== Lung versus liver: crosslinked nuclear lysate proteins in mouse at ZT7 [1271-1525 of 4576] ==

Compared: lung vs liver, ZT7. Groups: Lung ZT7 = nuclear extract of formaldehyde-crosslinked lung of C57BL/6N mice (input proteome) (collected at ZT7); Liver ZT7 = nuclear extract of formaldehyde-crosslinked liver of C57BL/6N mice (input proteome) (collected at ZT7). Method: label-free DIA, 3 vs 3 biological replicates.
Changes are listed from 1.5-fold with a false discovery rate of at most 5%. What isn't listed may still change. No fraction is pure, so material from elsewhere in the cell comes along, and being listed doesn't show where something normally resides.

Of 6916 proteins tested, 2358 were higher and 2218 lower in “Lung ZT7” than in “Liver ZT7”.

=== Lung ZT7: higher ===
C-type lectin domain family 11 member A (Clec11a) [O88200]: 8.1×, q=0.0002; Mitogen-activated protein kinase 3 (Mapk3) [Q63844]: 8.1×, q=4e-06; Septin-6 (Septin6) [Q9R1T4]: 8×, q=0.0002; Inactive tyrosine-protein kinase 7 (Ptk7) [Q8BKG3]: 8×, q=0.001; High mobility group nucleosome-binding domain-containing protein 3 (Hmgn3) [Q9DCB1]: 8×, q=0.0003; Glutathione S-transferase omega-1 (Gsto1) [O09131]: 8×, q=6e-06; Dynein light chain 1, cytoplasmic (Dynll1) [P63168]: 8×, q=1e-05; Ankyrin repeat domain-containing protein 13A (Ankrd13a) [Q80UP5]: 8×, q=1e-05; Nidogen-2 (Nid2) [O88322]: 7.9×, q=7e-05; PDZ and LIM domain protein 3 (Pdlim3) [O70209]: 7.9×, q=0.0008; Sterol O-acyltransferase 1 (Soat1) [Q61263]: 7.9×, q=1e-05; Pyrroline-5-carboxylate reductase 2 (Pycr2) [Q922Q4]: 7.8×, q=3e-05; Ras-related protein Rab-27A (Rab27a) [Q9ERI2]: 7.7×, q=2e-05; Hepatoma-derived growth factor-related protein 3 (Hdgfl3) [Q9JMG7]: 7.7×, q=7e-05.
F-actin-uncapping protein LRRC16A (Carmil1) [Q6EDY6]: 7.7×, q=0.0004; FH1/FH2 domain-containing protein 1 (Fhod1) [Q6P9Q4]: 7.7×, q=4e-06; BCL2/adenovirus E1B 19 kDa protein-interacting protein 2 (Bnip2) [O54940]: 7.7×, q=1e-05; GRB2-associated-binding protein 1 (Gab1) [Q9QYY0]: 7.6×, q=2e-05; Phosphatidylethanolamine-binding protein 1 (Pebp1) [P70296]: 7.6×, q=6e-05; Ras GTPase-activating protein 3 (Rasa3) [Q60790]: 7.6×, q=2e-06; Peroxiredoxin-6 (Prdx6) [O08709]: 7.6×, q=1e-06; Hyaluronidase-2 (Hyal2) [O35632]: 7.6×, q=2e-06; Inositol 1,4,5-trisphosphate-gated calcium channel ITPR3 (Itpr3) [P70227]: 7.6×, q=3e-05; Cysteine-rich protein 2 (Crip2) [Q9DCT8]: 7.6×, q=4e-06; Vimentin (Vim) [P20152]: 7.5×, q=1e-05; CDP-diacylglycerol--glycerol-3-phosphate 3-phosphatidyltransferase, mitochondrial (Pgs1) [Q8BHF7]: 7.5×, q=6e-05; Reticulocalbin-3 (Rcn3) [Q8BH97]: 7.5×, q=0.0001; Cytosolic acyl coenzyme A thioester hydrolase (Acot7) [Q91V12]: 7.5×, q=3e-06.
Thimet oligopeptidase (Thop1) [Q8C1A5]: 7.5×, q=5e-06; 14-3-3 protein theta (Ywhaq) [P68254]: 7.4×, q=0.0003; Ras suppressor protein 1 (Rsu1) [Q01730]: 7.4×, q=3e-06; Talin-1 (Tln1) [P26039]: 7.4×, q=5e-06; Glutathione S-transferase A4 (Gsta4) [P24472]: 7.4×, q=1e-06; GTPase KRas (Kras) [P32883]: 7.4×, q=1e-05; Phosphoenolpyruvate carboxykinase [GTP], mitochondrial (Pck2) [Q8BH04]: 7.4×, q=6e-06; Dolichyl-diphosphooligosaccharide--protein glycosyltransferase subunit TUSC3 (Tusc3) [Q8BTV1]: 7.3×, q=9e-05; Mitogen-activated protein kinase kinase kinase 3 (Map3k3) [Q61084]: 7.3×, q=0.0002; Transcription factor RelB (Relb) [Q04863]: 7.3×, q=0.0002; Integrin alpha-1 (Itga1) [Q3V3R4]: 7.2×, q=3e-06; SLAM family member 5 (Cd84) [Q18PI6]: 7.2×, q=3e-05; Isoform of Q7TN74, Protein phosphatase 1, regulatory subunit 9A (Ppp1r9a) [H3BJD6]: 7.2×, q=0.0003; Actin nucleation-promoting factor WAS (Was) [P70315]: 7.1×, q=8e-05.
guanylate cyclase (Gucy1a2) [F8VQK3]: 7.1×, q=6e-06; Syntaxin-binding protein 1 (Stxbp1) [O08599]: 7.1×, q=8e-06; Guanine nucleotide-binding protein G(I)/G(S)/G(O) subunit gamma-12 (Gng12) [Q9DAS9]: 7.1×, q=3e-05; Alpha-parvin (Parva) [Q9EPC1]: 7.1×, q=2e-06; LIM and senescent cell antigen-like-containing domain protein 1 (Lims1) [Q99JW4]: 7.1×, q=4e-06; Protein Shroom3 (Shroom3) [Q9QXN0]: 7.1×, q=1e-05; DENN domain-containing protein 3 (Dennd3) [A2RT67]: 7.1×, q=0.002; EH domain-containing protein 1 (Ehd1) [Q9WVK4]: 7×, q=1e-06; Cofilin-1 (Cfl1) [P18760]: 7×, q=6e-06; Vesicle-associated membrane protein 3 (Vamp3) [P63024]: 7×, q=0.0007; AP-4 complex accessory subunit RUSC2 (Rusc2) [Q80U22]: 7×, q=0.003; Unconventional myosin-Ig (Myo1g) [Q5SUA5]: 7×, q=9e-05; Neutrophil elastase (Elane) [Q3UP87]: 7×, q=0.0001; Homeodomain-only protein (Hopx) [Q8R1H0]: 7×, q=4e-05.
Cyclin-dependent kinase-like 5 (Cdkl5) [Q3UTQ8]: 6.9×, q=0.0001; ATP-dependent 6-phosphofructokinase, platelet type (Pfkp) [Q9WUA3]: 6.9×, q=3e-06; Protein-glutamine gamma-glutamyltransferase 2 (Tgm2) [P21981]: 6.9×, q=2e-06; Cadherin-13 (Cdh13) [Q9WTR5]: 6.9×, q=0.01; RAS guanyl-releasing protein 2 (Rasgrp2) [Q9QUG9]: 6.9×, q=7e-06; Partitioning defective 6 homolog beta (Pard6b) [Q9JK83]: 6.9×, q=1e-05; Leucyl-cystinyl aminopeptidase (Lnpep) [Q8C129]: 6.9×, q=0.0004; Extended synaptotagmin-1 (Esyt1) [Q3U7R1]: 6.9×, q=4e-06; Amino acid transporter heavy chain SLC3A2 (Slc3a2) [P10852]: 6.9×, q=8e-06; Pleckstrin homology domain-containing family O member 2 (Plekho2) [Q8K124]: 6.9×, q=0.0001; Neuroplastin (Nptn) [P97300]: 6.9×, q=5e-06; SUMO-activating enzyme subunit 2 (Uba2) [Q9Z1F9]: 6.8×, q=2e-05; Endoglin (Eng) [Q63961]: 6.8×, q=5e-06; Beta-2-syntrophin (Sntb2) [Q61235]: 6.8×, q=4e-06.
KN motif and ankyrin repeat domain-containing protein 3 (Kank3) [Q9Z1P7]: 6.8×, q=4e-05; Syntaxin-12 (Stx12) [Q9ER00]: 6.8×, q=5e-05; CKLF-like MARVEL transmembrane domain-containing protein 6 (Cmtm6) [Q9CZ69]: 6.7×, q=9e-06; Guanine nucleotide-binding protein subunit alpha-13 (Gna13) [P27601]: 6.7×, q=2e-05; Rho guanine nucleotide exchange factor 2 (Arhgef2) [Q60875]: 6.7×, q=6e-06; Mannose-6-phosphate isomerase (Mpi) [Q924M7]: 6.7×, q=8e-06; Tax1-binding protein 3 (Tax1bp3) [Q9DBG9]: 6.7×, q=5e-05; Myosin light chain kinase 3 (Mylk3/Mylk4/Mylk2) [Q3UIZ8]: 6.7×, q=0.003; Spectrin beta chain, erythrocytic (Sptb) [P15508]: 6.6×, q=2e-05; Hippocalcin-like protein 1 (Hpcal1) [P62748]: 6.6×, q=2e-06; Protein canopy homolog 4 (Cnpy4) [Q8BQ47]: 6.6×, q=1e-05; Prolyl 3-hydroxylase 1 (P3h1) [Q3V1T4]: 6.6×, q=0.0002; Myosin light polypeptide 6 (Myl6) [Q60605]: 6.6×, q=6e-06; Carbonic anhydrase 2 (Ca2) [P00920]: 6.6×, q=6e-05.
Inositol 1,4,5-triphosphate receptor associated 1 (Irag1) [Q9WUX5]: 6.5×, q=6e-05.

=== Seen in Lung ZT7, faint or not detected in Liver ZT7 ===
Kin of IRRE-like protein 1 (Kirrel1) [Q80W68]: 3/3 replicates; Coiled-coil domain-containing protein 85A (Ccdc85a) [Q5SP85]: 3/3 replicates; CCN family member 1 (Ccn1) [P18406]: 3/3 replicates; Linker for activation of T-cells family member 1 (Lat) [O54957]: 3/3 replicates; Protein spire homolog 1 (Spire1) [Q52KF3]: 3/3 replicates; Myozenin-2 (Myoz2) [Q9JJW5]: 3/3 replicates; Atrial natriuretic peptide receptor 2 (Npr2) [Q6VVW5]: 3/3 replicates; Lysosome-associated membrane glycoprotein 1 (Lamp1) [P11438]: 3/3 replicates; Multidrug resistance-associated protein 1 (Abcc1) [O35379]: 3/3 replicates; NF-kappa-B inhibitor alpha (Nfkbia) [Q9Z1E3]: 3/3 replicates; Spondin-2 (Spon2) [Q8BMS2]: 3/3 replicates; Prenylcysteine oxidase 1-like (Pcyox1l) [Q8C7K6]: 3/3 replicates; Arrestin domain-containing protein 1 (Arrdc1) [Q99KN1]: 3/3 replicates; Anterior gradient protein 2 homolog (Agr2) [O88312]: 3/3 replicates; CCN family member 5 (Ccn5) [Q9Z0G4]: 3/3 replicates; Signal-induced proliferation-associated 1-like protein 2 (Sipa1l2) [Q80TE4]: 3/3 replicates; Protein chibby homolog 1 (Cby1) [Q9D1C2]: 3/3 replicates; ADP-ribosylation factor-like protein 6 (Arl6) [O88848]: 3/3 replicates; Type II inositol 3,4-bisphosphate 4-phosphatase (Inpp4b) [Q6P1Y8]: 3/3 replicates; Membrane-associated phosphatidylinositol transfer protein 3 (Pitpnm3) [Q3UHE1]: 3/3 replicates.
Intraflagellar transport protein 52 homolog (Ift52) [Q62559]: 3/3 replicates; BMP-binding endothelial regulator protein (Bmper) [Q8CJ69]: 3/3 replicates; Semaphorin-3E (Sema3e) [P70275]: 3/3 replicates; Coiled-coil domain-containing protein 85B (Ccdc85b) [Q6PDY0]: 3/3 replicates; Acidic mammalian chitinase (Chia) [Q91XA9]: 3/3 replicates; Adenosine deaminase (Ada) [P03958]: 3/3 replicates; Unconventional myosin-Va (Myo5a) [Q99104]: 3/3 replicates; Lysyl oxidase homolog 3 (Loxl3) [Q9Z175]: 3/3 replicates; Diacylglycerol kinase epsilon (Dgke) [Q9R1C6]: 3/3 replicates; Heat shock protein beta-7 (Hspb7) [P35385]: 3/3 replicates; Docking protein 1 (Dok1) [P97465]: 3/3 replicates; Protocadherin gamma-A4 (Pcdhga4) [Q91XY4]: 3/3 replicates; FYVE, RhoGEF and PH domain-containing protein 3 (Fgd3) [O88842]: 3/3 replicates; Ras-related protein Rab-38 (Rab38) [Q8QZZ8]: 3/3 replicates; Calcium uniporter regulatory subunit MCUb, mitochondrial (Mcub) [Q810S1]: 3/3 replicates; Metalloproteinase inhibitor 2 (Timp2) [P25785]: 3/3 replicates; TSC22 domain family protein 4 (Tsc22d4) [Q9EQN3]: 3/3 replicates; Myosin-7 (Myh7) [Q91Z83]: 3/3 replicates; Histone H2B type 2-E (H2bc21) [Q64524]: 3/3 replicates; Synapsin-2 (Syn2) [Q64332]: 3/3 replicates.
ADP-ribosylation factor-like protein 2-binding protein (Arl2bp) [Q9D385]: 3/3 replicates; GDP-fucose protein O-fucosyltransferase 4 (Fut11) [Q8BHC9]: 3/3 replicates; Netrin-1 (Ntn1) [O09118]: 3/3 replicates; Immunoglobulin superfamily containing leucine-rich repeat protein (Islr) [Q6GU68]: 3/3 replicates; Ectonucleoside triphosphate diphosphohydrolase 2 (Entpd2) [O55026]: 3/3 replicates; Scavenger receptor class F member 2 (Scarf2) [P59222]: 3/3 replicates; Multiple epidermal growth factor-like domains protein 6 (Megf6) [Q80V70]: 3/3 replicates; C-X-C chemokine receptor type 4 (Cxcr4) [P70658]: 3/3 replicates; Charged multivesicular body protein 4c (Chmp4c) [Q9D7F7]: 3/3 replicates; Neuromodulin (Gap43) [P06837]: 3/3 replicates; Angiomotin-like protein 1 (Amotl1) [Q9D4H4]: 3/3 replicates; Endosome/lysosome-associated apoptosis and autophagy regulator 1 (Elapor1) [A2AFS3]: 3/3 replicates; Prickle-like protein 2 (Prickle2) [Q80Y24]: 3/3 replicates; Secreted frizzled-related protein 1 (Sfrp1) [Q8C4U3]: 3/3 replicates; Microtubule cross-linking factor 2 (Mtcl2) [E1U8D0]: 3/3 replicates; Short transient receptor potential channel 6 (Trpc6) [Q61143]: 3/3 replicates; MAM domain-containing protein 2 (Mamdc2) [Q8CG85]: 3/3 replicates; Insulin-like growth factor-binding protein 6 (Igfbp6) [P47880]: 3/3 replicates; Isoform of A6H6J9, Ankyrin repeat domain 50 (Ankrd50) [F7BE84]: 3/3 replicates; Eosinophil cationic protein 1 (Ear1) [P97426]: 3/3 replicates.
Cytoplasmic dynein 2 light intermediate chain 1 (Dync2li1) [Q8K0T2]: 3/3 replicates; Ras-related protein M-Ras (Mras) [O08989]: 3/3 replicates; Sodium/calcium exchanger 1 (Slc8a1) [P70414]: 3/3 replicates; Multivesicular body subunit 12B (Mvb12b) [Q6KAU4]: 3/3 replicates; B box and SPRY domain-containing protein (Bspry) [Q80YW5]: 3/3 replicates; V-type immunoglobulin domain-containing suppressor of T-cell activation (Vsir) [Q9D659]: 3/3 replicates; Regulator of G-protein signaling 12 (Rgs12) [Q8CGE9]: 3/3 replicates; CUE domain-containing protein 1 (Cuedc1) [Q8R3V6]: 3/3 replicates; Galectin-7 (Lgals7) [O54974]: 3/3 replicates; Piezo-type mechanosensitive ion channel component 1 (Piezo1) [E2JF22]: 3/3 replicates; Major prion protein (Prnp) [P04925]: 3/3 replicates; Suppressor of tumorigenicity 14 protein homolog (St14) [P56677]: 3/3 replicates; Ropporin-1-like protein (Ropn1l) [Q9EQ00]: 3/3 replicates; Adenylate cyclase type 7 (Adcy7) [P51829]: 3/3 replicates; 6-phosphofructo-2-kinase/fructose-2,6-bisphosphatase 4 (Pfkfb4) [Q6DTY7]: 3/3 replicates; Rap1 GTPase-activating protein 1 (Rap1gap) [A2ALS5]: 3/3 replicates; Cysteine-rich motor neuron 1 protein (Crim1) [Q9JLL0]: 3/3 replicates; Uroplakin-1b (Upk1b) [Q9Z2C6]: 3/3 replicates; Selenoprotein K (Selenok) [Q9JLJ1]: 3/3 replicates; Fractalkine (Cx3cl1) [O35188]: 3/3 replicates.
N-acetylneuraminate lyase (Npl) [Q9DCJ9]: 3/3 replicates; Sperm flagellar protein 1 (Spef1) [Q99JL1]: 3/3 replicates; Connector enhancer of kinase suppressor of Ras 1 (Cnksr1) [A2A9K7]: 3/3 replicates; von Willebrand factor A domain-containing protein 1 (Vwa1) [Q8R2Z5]: 3/3 replicates; Junctional adhesion molecule B (Jam2) [Q9JI59]: 3/3 replicates.

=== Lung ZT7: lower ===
Endoribonuclease LACTB2 (Lactb2) [Q99KR3]: 5.3×, q=1e-05; 2-iminobutanoate/2-iminopropanoate deaminase (Rida) [P52760]: 5.3×, q=2e-05; Delta(24)-sterol reductase (Dhcr24) [Q8VCH6]: 5.3×, q=0.0008; GRAM domain-containing protein 2B (Gramd2b) [Q6PEM6]: 5.2×, q=0.0003; Insulin-like growth factor-binding protein 4 (Igfbp4) [P47879]: 5.2×, q=3e-05; Electrogenic aspartate/glutamate antiporter SLC25A13, mitochondrial (Slc25a13) [Q9QXX4]: 5.2×, q=0.0007; ATP-dependent RNA helicase DDX3Y (Ddx3y) [Q62095]: 5.2×, q=0.002; Kinase suppressor of Ras 1 (Ksr1) [Q61097]: 5.2×, q=0.002; Glutamate dehydrogenase 1, mitochondrial (Glud1) [P26443]: 5.2×, q=1e-05; 3-keto-steroid reductase/17-beta-hydroxysteroid dehydrogenase 7 (Hsd17b7) [O88736]: 5.2×, q=0.0001; Retinoic acid receptor RXR-alpha (Rxra) [P28700]: 5.2×, q=8e-06; Arylamine N-acetyltransferase 2 (Nat2) [P50295]: 5.2×, q=4e-06; Thyroid hormone-inducible hepatic protein (Thrsp) [Q62264]: 5.1×, q=0.0004; ATP-dependent RNA helicase DDX39A (Ddx39a) [Q8VDW0]: 5.1×, q=1e-05; Medium-chain acyl-CoA ligase ACSF2, mitochondrial (Acsf2) [Q8VCW8]: 5.1×, q=9e-06; Large ribosomal subunit protein eL33 (Rpl35a) [O55142]: 5.1×, q=9e-05.
Large ribosomal subunit protein eL22 (Rpl22) [P67984]: 5.1×, q=0.0001; Mitochondrial amidoxime reducing component 2 (Mtarc2) [Q922Q1]: 5.1×, q=0.0001; Large ribosomal subunit protein uL1 (Rpl10a) [P53026]: 5.1×, q=2e-05; Large ribosomal subunit protein uL16m (Mrpl16) [Q99N93]: 5.1×, q=7e-05; Large ribosomal subunit protein eL19 (Rpl19) [P84099]: 5.1×, q=1e-05; Selenocysteine-specific elongation factor (Eefsec) [Q9JHW4]: 5.1×, q=1e-05; ATPase WRNIP1 (Wrnip1) [Q91XU0]: 5×, q=6e-06; Retinol dehydrogenase 11 (Rdh11) [Q9QYF1]: 5×, q=3e-05; Isoform of Q80XD1, Chimaerin (Chn2) [Q3V2R3]: 5×, q=0.0005; Phosphoinositide 3-kinase adapter protein 1 (Pik3ap1) [Q9EQ32]: 5×, q=3e-05; 3-ketoacyl-CoA thiolase A, peroxisomal (Acaa1a) [Q921H8]: 5×, q=2e-05; Tight junction protein ZO-3 (Tjp3) [Q9QXY1]: 5×, q=7e-05; Small COPII coat GTPase SAR1B (Sar1b) [Q9CQC9]: 5×, q=2e-05; Large ribosomal subunit protein eL28 (Rpl28) [P41105]: 5×, q=7e-05; Zinc finger protein ZFPM1 (Zfpm1) [O35615]: 5×, q=0.0008; Oxaloacetate tautomerase FAHD1, mitochondrial (Fahd1) [Q8R0F8]: 5×, q=2e-05.
Large ribosomal subunit protein uL29 (Rpl35) [Q6ZWV7]: 5×, q=0.0009; Small ribosomal subunit protein eS8 (Rps8) [P62242]: 5×, q=7e-05; Receptor expression-enhancing protein 6 (Reep6) [Q9JM62]: 4.9×, q=0.003; Protein Hook homolog 2 (Hook2) [Q7TMK6]: 4.9×, q=2e-05; Pyrethroid hydrolase Ces2e (Ces2e) [Q8BK48]: 4.9×, q=7e-05; Protein PALS2 (Pals2) [Q9JLB0]: 4.9×, q=6e-06; FAD synthase (Flad1) [Q8R123]: 4.9×, q=6e-06; Intracellular hyaluronan-binding protein 4 (Habp4) [Q9JKS5]: 4.9×, q=4e-05; Cysteine dioxygenase type 1 (Cdo1) [P60334]: 4.9×, q=4e-06; Transport and Golgi organization protein 1 homolog (Mia3) [Q8BI84]: 4.8×, q=5e-06; Cysteine and glycine-rich protein 3 (Csrp3) [P50462]: 4.8×, q=1e-05; Cytochrome c, somatic (Cycs) [P62897]: 4.8×, q=0.0002; Protein transport protein Sec61 subunit beta (Sec61b) [Q9CQS8]: 4.8×, q=2e-05; STE20-related kinase adapter protein beta (Stradb) [Q8K4T3]: 4.8×, q=4e-05; Small ribosomal subunit protein uS13 (Rps18) [P62270]: 4.8×, q=0.0001; ATP-dependent RNA helicase DDX18 (Ddx18) [Q8K363]: 4.8×, q=0.001.
Large ribosomal subunit protein eL38 (Rpl38) [Q9JJI8]: 4.8×, q=0.0003; Carbonic anhydrase 3 (Ca3) [P16015]: 4.8×, q=1e-05; Protein O-mannosyl-transferase 2 (Pomt2) [Q8BGQ4]: 4.8×, q=0.003; Protein RRP5 homolog (Pdcd11) [Q6NS46]: 4.8×, q=0.004; ATP-dependent RNA helicase DDX24 (Ddx24) [Q9ESV0]: 4.8×, q=0.003; Translocon-associated protein subunit delta (Ssr4) [Q62186]: 4.8×, q=0.002; (3R)-3-hydroxyacyl-CoA dehydrogenase (Hsd17b8) [P50171]: 4.8×, q=4e-06; Melanoma inhibitory activity protein 2 (Mia2) [Q91ZV0]: 4.7×, q=4e-06; Large ribosomal subunit protein uL23 (Rpl23a) [P62751]: 4.7×, q=5e-05; Small ribosomal subunit protein eS24 (Rps24) [P62849]: 4.7×, q=0.0001; Cytochrome P450, family 2, subfamily c, polypeptide 69 (Cyp2c69) [E9PXC3]: 4.7×, q=0.008; Small ribosomal subunit protein uS5 (Rps2) [P25444]: 4.7×, q=4e-05; DIS3-like exonuclease 1 (Dis3l) [Q8C0S1]: 4.7×, q=0.0004; Ferrochelatase, mitochondrial (Fech) [P22315]: 4.7×, q=9e-06; Flavin-containing monooxygenase 3 (Fmo3) [P97501]: 4.7×, q=0.002; Acyl-coenzyme A diphosphatase NUDT19 (Nudt19) [P11930]: 4.7×, q=8e-05.
3-mercaptopyruvate sulfurtransferase (Mpst) [Q99J99]: 4.6×, q=4e-06; Ankyrin repeat and SOCS box protein 13 (Asb13) [Q8VBX0]: 4.6×, q=0.0005; Large ribosomal subunit protein eL37 (Rpl37) [Q9D823]: 4.6×, q=4e-05; C2 domain-containing protein 2 (C2cd2) [E9Q3C1]: 4.6×, q=2e-05; Phosphorylase b kinase regulatory subunit alpha, liver isoform (Phka2) [Q8BWJ3]: 4.6×, q=3e-05; NEDD4-binding protein 2-like 2 (N4bp2l2) [Q8JZS6]: 4.6×, q=0.003; Large ribosomal subunit protein uL30-like 1 (Rpl7l1) [Q9D8M4]: 4.5×, q=0.001; Translocating chain-associated membrane protein 1 (Tram1) [Q91V04]: 4.5×, q=0.01; DDB1- and CUL4-associated factor 13 (Dcaf13) [Q6PAC3]: 4.5×, q=0.003; Tyrosine--tRNA ligase, mitochondrial (Yars2) [Q8BYL4]: 4.5×, q=1e-05; UDP-glucuronosyltransferase 1A6 (Ugt1a6) [Q64435]: 4.5×, q=4e-05; Large ribosomal subunit protein uL18 (Rpl5) [P47962]: 4.5×, q=4e-06; Succinate--CoA ligase [ADP/GDP-forming] subunit alpha, mitochondrial (Suclg1) [Q9WUM5]: 4.4×, q=2e-05; Glutathione S-transferase A3 (Gsta3) [P30115]: 4.4×, q=7e-06; Zinc finger CCCH domain-containing protein 14 (Zc3h14) [Q8BJ05]: 4.4×, q=0.0004; Activating signal cointegrator 1 (Trip4) [Q9QXN3]: 4.4×, q=3e-05.
RCC1-like G exchanging factor-like protein (Rcc1l) [Q9CYF5]: 4.4×, q=0.003; Ribosome quality control complex subunit TCF25 (Tcf25) [Q8R3L2]: 4.4×, q=3e-05; Monoacylglycerol lipase ABHD6 (Abhd6) [Q8R2Y0]: 4.4×, q=6e-05; Catechol O-methyltransferase (Comt) [O88587]: 4.4×, q=1e-05; FERM, ARHGEF and pleckstrin domain-containing protein 2 (Farp2) [Q91VS8]: 4.4×, q=2e-05.